**NGLY1, N-glycanase 1 in Chlorocebus sabaeus [A0A0D9RBH1]**

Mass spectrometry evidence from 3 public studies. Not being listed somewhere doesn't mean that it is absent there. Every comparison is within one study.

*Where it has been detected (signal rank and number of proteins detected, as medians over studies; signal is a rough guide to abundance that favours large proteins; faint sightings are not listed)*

* COS-7 cells; rank 3100 of 7900 (1 study)
* Vero E6 cells; rank 2600 of 5100 (2 studies, 1500 to 3600)
* Vero E6 cells (Chlorocebus sabaeus with Severe acute respiratory syndrome coronavirus 2); rank 2700 of 5200 (2 studies, 2000 to 3300)